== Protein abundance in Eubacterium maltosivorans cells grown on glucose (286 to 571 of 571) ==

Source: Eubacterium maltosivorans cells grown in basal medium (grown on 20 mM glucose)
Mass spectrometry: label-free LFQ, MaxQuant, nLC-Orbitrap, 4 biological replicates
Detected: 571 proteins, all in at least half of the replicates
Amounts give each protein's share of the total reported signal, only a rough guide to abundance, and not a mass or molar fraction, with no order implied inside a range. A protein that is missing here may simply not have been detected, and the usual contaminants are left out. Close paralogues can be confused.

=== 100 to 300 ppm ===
Gene or accession	Protein
QCT69793.1	hydroxyacid dehydrogenase
QCT69936.1	acyl-CoA dehydrogenase
QCT70002.1	acetyl-CoA carboxylase biotin carboxylase subunit
QCT70013.1	valine--tRNA ligase
QCT70017.1	ABC transporter ATP-binding protein
QCT70142.1	NADH-quinone oxidoreductase subunit NuoF
QCT70293.1	indolepyruvate oxidoreductase subunit beta
QCT70297.1	vitamin B12-dependent ribonucleotide reductase
QCT70313.1	flotillin family protein
QCT70343.1	penicillin-binding transpeptidase domain-containing protein
QCT70388.1	argininosuccinate lyase
QCT70392.1	acetylglutamate kinase
QCT70401.1	V-type ATP synthase subunit D
QCT70411.1	phosphoglucosamine mutase
QCT70425.1	translation initiation factor IF-3
QCT70503.1	bifunctional diaminohydroxyphosphoribosylaminopyrimidine deaminase/5-amino-6-(5-phosphoribosylamino)uracil reductase RibD
QCT70568.1	glutamine--tRNA ligase/YqeY domain fusion protein
QCT70570.1	amino acid-binding protein
QCT70602.1	V-type ATP synthase subunit B
QCT70606.1	
QCT70620.1	transcriptional regulator
QCT70646.1	NimC/NimA family protein
QCT70654.1	triose-phosphate isomerase
QCT70707.1	4Fe-4S dicluster domain-containing protein
QCT70709.1	arylesterase
QCT70782.1	hypothetical protein CPZ25_005380
QCT70789.1	RnfABCDGE type electron transport complex subunit G
QCT70791.1	electron transport complex subunit RsxC
QCT70876.1	hypothetical protein CPZ25_005880
QCT70910.1	ABC transporter substrate-binding protein
QCT70967.1	lactoylglutathione lyase
QCT71008.1	NADH-quinone oxidoreductase subunit NuoF
QCT71031.1	YicC family protein
QCT71207.1	leucine--tRNA ligase
QCT71255.1	homoserine dehydrogenase
QCT71269.1	transglutaminase
QCT71299.1	ABC transporter ATP-binding protein
QCT71439.1	hypothetical protein CPZ25_008880
QCT71440.1	hypothetical protein CPZ25_008885
QCT71444.1	endolytic transglycosylase MltG
QCT71446.1	ribonuclease J
QCT71451.1	alanine--tRNA ligase
QCT71456.1	cysteine desulfurase NifS
QCT71575.1	peptidase S58 family protein
QCT71581.1	hypothetical protein CPZ25_009675
QCT71609.1	glucose-1-phosphate adenylyltransferase
QCT71614.1	lysine--tRNA ligase
QCT71713.1	30S ribosomal protein S11
QCT71773.1	BMC domain-containing protein
QCT71775.1	diol dehydratase reactivase subunit alpha
QCT71780.1	propanediol utilization microcompartment protein PduA
QCT71806.1	5-methylthioadenosine/adenosylhomocysteine nucleosidase
QCT71817.1	ribose 5-phosphate isomerase B
QCT71818.1	threonylcarbamoyl-AMP synthase
QCT71845.1	dihydroorotase
QCT71883.1	phosphoenolpyruvate hydrolase family protein
QCT71886.1	B12 lower ligand biosynthesis ThiC-like protein BzaB
QCT72045.1	(4Fe-4S)-binding protein
QCT72095.1	butanol dehydrogenase
QCT72138.1	ABC transporter substrate-binding protein
QCT72146.1	class I SAM-dependent methyltransferase
QCT72234.1	30S ribosomal protein S18
QCT72240.1	hypothetical protein CPZ25_013195
QCT72385.1	hypothetical protein CPZ25_013940
QCT72411.1	F420-0--gamma-glutamyl ligase
QCT72492.1	triose-phosphate isomerase
QCT72580.1	glutamine--fructose-6-phosphate transaminase (isomerizing)
QCT72646.1	3-deoxy-7-phosphoheptulonate synthase
QCT72648.1	phosphoglycolate phosphatase
QCT72656.1	ABC transporter permease
QCT72661.1	ornithine carbamoyltransferase
QCT72853.1	DUF2207 domain-containing protein
QCT72906.1	hypothetical protein CPZ25_016770
QCT72976.1	hypothetical protein CPZ25_017125
QCT73051.1	ABC transporter ATP-binding protein
QCT73052.1	ABC transporter ATP-binding protein
QCT73053.1	DNA polymerase I
QCT73058.1	alcohol dehydrogenase
QCT73060.1	NAD-dependent DNA ligase LigA
QCT73063.1	Asp-tRNA(Asn)/Glu-tRNA(Gln) amidotransferase subunit GatB
QCT73076.1	HDIG domain-containing protein
QCT73116.1	co-chaperone GroES
QCT73168.1	hypothetical protein CPZ25_018235
QCT73231.1	putative manganese-dependent inorganic diphosphatase
QCT73234.1	cysteine synthase A
QCT73249.1	peptide chain release factor 1
QCT73277.1	proline--tRNA ligase
QCT73311.1	nucleotide exchange factor GrpE
QCT73328.1	ATP-dependent Clp protease ATP-binding subunit ClpX
QCT73331.1	glutamate--tRNA ligase
QCT73354.1	alpha/beta hydrolase
QCT73394.1	4Fe-4S dicluster domain-containing protein
QCT73398.1	4-hydroxybutyrate--acetyl-CoA CoA transferase
QCT73441.1	ABC transporter ATP-binding protein
QCT73472.1	TrpB-like pyridoxal phosphate-dependent enzyme
QCT73519.1	aminopeptidase
QCT73544.1	glycerol kinase
QCT73572.1	PRD domain-containing protein
QCT73589.1	RNA polymerase sigma factor RpoD
QCT73634.1	rubrerythrin family protein
QCT73642.1	aldehyde dehydrogenase EutE
QCT73677.1	glutamate-5-semialdehyde dehydrogenase

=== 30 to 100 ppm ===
Gene or accession	Protein
QCT69804.1	sn-glycerol-1-phosphate dehydrogenase
QCT69846.1	glycerol-3-phosphate dehydrogenase
QCT69934.1	cyclase family protein
QCT70001.1	acetyl-CoA carboxylase biotin carboxyl carrier protein
QCT70018.1	MacB protein
QCT70028.1	alcohol dehydrogenase
QCT70143.1	4Fe-4S dicluster domain-containing protein
QCT70166.1	hydroxylamine reductase
QCT70173.1	ATP-binding protein
QCT70180.1	electron transfer flavoprotein subunit alpha
QCT70290.1	Nif3-like dinuclear metal center hexameric protein
QCT70291.1	UDP-glucose 4-epimerase GalE
QCT70377.1	hypothetical protein CPZ25_003265
QCT70387.1	hypothetical protein CPZ25_003315
QCT70390.1	N-acetyl-gamma-glutamyl-phosphate reductase
QCT70393.1	acetylornithine transaminase
QCT70399.1	V-type ATP synthase subunit F
QCT70416.1	transcriptional repressor LexA
QCT70418.1	phenylalanine--tRNA ligase subunit beta
QCT70419.1	phenylalanine--tRNA ligase subunit alpha
QCT70421.1	TrkA family potassium uptake protein
QCT70609.1	molybdate ABC transporter substrate-binding protein
QCT70633.1	heavy metal translocating P-type ATPase
QCT70655.1	class II fructose-bisphosphate aldolase
QCT70661.1	30S ribosome-binding factor RbfA
QCT70664.1	transcription termination/antitermination protein NusA
QCT70667.1	UMP kinase
QCT70792.1	aminopeptidase
QCT70793.1	DUF896 domain-containing protein
QCT70814.1	MogA/MoaB family molybdenum cofactor biosynthesis protein
QCT70900.1	flavin reductase
QCT70993.1	peptidase M16
QCT71004.1	flavodoxin
QCT71017.1	DAK2 domain-containing protein
QCT71021.1	Stk1 family PASTA domain-containing Ser/Thr kinase
QCT71030.1	guanylate kinase
QCT71079.1	type II toxin-antitoxin system Phd/YefM family antitoxin
QCT71137.1	fructose-1,6-bisphosphate aldolase, class II
QCT71140.1	S-ribosylhomocysteine lyase
QCT71159.1	flavodoxin family protein
QCT71237.1	capsular biosynthesis protein
QCT71246.1	DUF1667 domain-containing protein
QCT71253.1	hypothetical protein CPZ25_007900
QCT71264.1	tRNA 2-thiouridine(34) synthase MnmA
QCT71287.1	hypothetical protein CPZ25_008075
QCT71300.1	ABC transporter permease
QCT71301.1	ABC transporter permease
QCT71316.1	phosphoribosylamine--glycine ligase
QCT71322.1	5-(carboxyamino)imidazole ribonucleotide mutase
QCT71324.1	hydrolase
QCT71384.1	hypothetical protein CPZ25_008590
QCT71400.1	cysteine--tRNA ligase
QCT71402.1	hypothetical protein CPZ25_008680
QCT71415.1	PTS fructose transporter subunit IIC
QCT71453.1	hypothetical protein CPZ25_008960
QCT71455.1	Fe-S cluster assembly scaffold protein NifU
QCT71467.1	pyridine nucleotide-disulfide oxidoreductase
QCT71489.1	Ppx/GppA family phosphatase
QCT71499.1	bifunctional UDP-N-acetylglucosamine diphosphorylase/glucosamine-1-phosphate N-acetyltransferase GlmU
QCT71500.1	septation regulator SpoVG
QCT71574.1	HAD family phosphatase
QCT71595.1	methyltransferase domain-containing protein
QCT71599.1	dTDP-4-dehydrorhamnose 3,5-epimerase
QCT71600.1	glucose-1-phosphate thymidylyltransferase
QCT71601.1	dTDP-4-dehydrorhamnose reductase
QCT71615.1	transcription elongation factor GreA
QCT71617.1	carbamoyl-phosphate synthase small subunit
QCT71667.1	flavoprotein
QCT71726.1	type Z 30S ribosomal protein S14
QCT71732.1	50S ribosomal protein L16
QCT71760.1	MoxR family ATPase
QCT71767.1	electron transport complex protein RnfC
QCT71768.1	cob(I)yrinic acid a,c-diamide adenosyltransferase
QCT71772.1	phosphate propanoyltransferase
QCT71816.1	UDP-glucose/GDP-mannose dehydrogenase family protein
QCT71834.1	hypothetical protein CPZ25_011005
QCT71885.1	phosphomethylpyrimidine synthase ThiC
QCT71887.1	nicotinate-nucleotide--dimethylbenzimidazole phosphoribosyltransferase
QCT71890.1	radical SAM protein
QCT71997.1	UPF0182 family protein
QCT72086.1	hypothetical protein CPZ25_012390
QCT72242.1	ParA family protein
QCT72243.1	ParB/RepB/Spo0J family partition protein
QCT72248.1	membrane protein insertase YidC
QCT72253.1	DNA polymerase III subunit beta
QCT72256.1	DNA topoisomerase (ATP-hydrolyzing) subunit B
QCT72474.1	alpha/beta hydrolase
QCT72489.1	ferredoxin
QCT72493.1	RpiB/LacA/LacB family sugar-phosphate isomerase
QCT72601.1	CarD family transcriptional regulator
QCT72612.1	class II aldolase/adducin family protein
QCT72639.1	metal ABC transporter ATP-binding protein
QCT72641.1	hypothetical protein CPZ25_015325
QCT72643.1	Asp23/Gls24 family envelope stress response protein
QCT72698.1	YjbQ family protein
QCT72834.1	hypothetical protein CPZ25_016400
QCT72849.1	alpha/beta hydrolase
QCT72862.1	3-dehydroquinate synthase
QCT72890.1	S-methyl-5-thioadenosine phosphorylase
QCT72898.1	precorrin-8X methylmutase
QCT72904.1	phenylacetate--CoA ligase family protein
QCT72911.1	porphobilinogen synthase
QCT72922.1	SEC-C domain-containing protein
QCT72930.1	YbaB/EbfC family nucleoid-associated protein
QCT72941.1	histidine kinase
QCT72942.1	SigB/SigF/SigG family RNA polymerase sigma factor
QCT73039.1	glutathione peroxidase
QCT73041.1	GatB/YqeY domain-containing protein
QCT73061.1	Asp-tRNA(Asn)/Glu-tRNA(Gln) amidotransferase subunit GatC
QCT73067.1	nitroreductase
QCT73093.1	ribokinase
QCT73187.1	4Fe-4S dicluster domain-containing protein
QCT73236.1	anaerobic ribonucleoside triphosphate reductase
QCT73238.1	nickel-dependent lactate racemase
QCT73252.1	carbon monoxide dehydrogenase
QCT73266.1	NAD(P)-dependent oxidoreductase
QCT73272.1	transcription termination/antitermination protein NusG
QCT73332.1	protein translocase subunit SecD
QCT73338.1	MBL fold metallo-hydrolase
QCT73380.1	thioredoxin-disulfide reductase
QCT73384.1	fructose bisphosphate aldolase
QCT73525.1	phosphate acyltransferase PlsX
QCT73568.1	4-hydroxy-tetrahydrodipicolinate reductase
QCT73581.1	HPr family phosphocarrier protein
QCT73582.1	metal-dependent transcriptional regulator
QCT73590.1	aquaporin family protein
QCT73607.1	glutaredoxin
QCT73643.1	arginine--tRNA ligase
QCT73689.1	XTP/dITP diphosphatase
QCT73695.1	zinc transporter

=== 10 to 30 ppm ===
Gene or accession	Protein
QCT69812.1	hypothetical protein CPZ25_000335
QCT69852.1	molybdopterin biosynthesis protein
QCT69868.1	DUF111 domain-containing protein
QCT70051.1	glycoside hydrolase family 25
QCT70052.1	hypothetical protein CPZ25_001575
QCT70362.1	2-hydroxyglutaryl-CoA dehydratase
QCT70625.1	YgeY family selenium metabolism-linked hydrolase
QCT70774.1	alpha/beta hydrolase
QCT70989.1	transcriptional repressor
QCT71089.1	hypothetical protein CPZ25_007030
QCT71182.1	glycerol-3-phosphate dehydrogenase
QCT71218.1	peptidase
QCT71226.1	DNA-binding response regulator
QCT71247.1	hypothetical protein CPZ25_007870
QCT71397.1	DNA-binding transcriptional regulator
QCT71466.1	thioredoxin
QCT71578.1	amino acid ABC transporter ATP-binding protein
QCT71602.1	LytR family transcriptional regulator
QCT71666.1	class I SAM-dependent methyltransferase
QCT71701.1	translational GTPase TypA
QCT71808.1	bh protein
QCT71869.1	transaldolase
QCT71978.1	hypothetical protein CPZ25_011795
QCT72021.1	imidazole glycerol phosphate synthase subunit HisH
QCT72023.1	imidazole glycerol phosphate synthase subunit HisF
QCT72218.1	thioredoxin
QCT72257.1	DNA gyrase subunit A
QCT72418.1	HAD-IIA family hydrolase
QCT72599.1	RNA-binding transcriptional accessory protein
QCT72611.1	L-fuculose-phosphate aldolase
QCT72647.1	lactate utilization protein
QCT72748.1	bifunctional glutamate--cysteine ligase GshA/glutathione synthetase GshB
QCT72893.1	ABC transporter substrate-binding protein
QCT72935.1	DUF948 domain-containing protein
QCT72978.1	anti-sigma regulatory factor
QCT72988.1	bifunctional metallophosphatase/5-nucleotidase
QCT73072.1	ABC transporter
QCT73243.1	hypothetical protein CPZ25_018625
QCT73379.1	Na/Pi cotransporter family protein
QCT73611.1	2,3-diphosphoglycerate-dependent phosphoglycerate mutase
QCT73698.1	endopeptidase La

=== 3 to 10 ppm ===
Id	Name
QCT70409.1	cobalamin biosynthesis protein CobQ
QCT70554.1	hypothetical protein CPZ25_004195
QCT70701.1	PASTA domain-containing protein
QCT70775.1	hypothetical protein CPZ25_005345
QCT70886.1	DUF362 domain-containing protein
QCT71000.1	HAD family hydrolase
QCT71239.1	PTS-dependent dihydroxyacetone kinase phosphotransferase subunit DhaM
QCT71353.1	glycogen/starch/alpha-glucan phosphorylase
QCT71610.1	glucose-1-phosphate adenylyltransferase subunit GlgD
QCT71679.1	ABC transporter ATP-binding protein
QCT72404.1	UDP-N-acetylglucosamine 1-carboxyvinyltransferase
QCT72914.1	precorrin-4 C(11)-methyltransferase
QCT73503.1	DNA repair protein RecN